## SM 33:0;O2

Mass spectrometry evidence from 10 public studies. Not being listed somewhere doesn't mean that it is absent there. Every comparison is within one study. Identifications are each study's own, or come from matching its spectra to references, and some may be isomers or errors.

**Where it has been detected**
17CM98 cells (Canis lupus familiaris)	1 study
Angus cells (Canis lupus familiaris)	1 study
Kinsey cells (Canis lupus familiaris)	1 study
OS24 cells (Canis lupus familiaris)	1 study
OSA8 cells (Canis lupus familiaris)	1 study
Tyler1 cells (Canis lupus familiaris)	1 study
whole body (Haemonchus contortus)	1 study
blood plasma (Homo sapiens)	1 study
subcutaneous adipose tissue (Homo sapiens)	1 study
visceral adipose tissue (Homo sapiens)	1 study
22Rv1 cells (Homo sapiens)	1 study
aortic valve (Homo sapiens)	1 study
U2OS cells (Homo sapiens)	1 study
lung (Mus musculus)	1 study
bone marrow-derived macrophages (Mus musculus)	1 study
blood serum (Rattus norvegicus)	1 study

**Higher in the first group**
fibrotic vs mildly diseased section, in tricuspid aortic valve tissue from female patients with fibro-calcific aortic valve disease: 3.5× (n=6)
calcific vs mildly diseased section, in tricuspid aortic valve tissue from female patients with fibro-calcific aortic valve disease: 3.9× (n=6)
calcific vs mildly diseased section, in tricuspid aortic valve tissue from male patients with fibro-calcific aortic valve disease: 1.8× (n=8)
calcific vs mildly diseased section, in bicuspid aortic valve tissue from female patients with fibro-calcific aortic valve disease: 3.4× (n=4)
LPS plus IFNγ vs untreated, in bone marrow-derived macrophages from mice: 2× (n=4)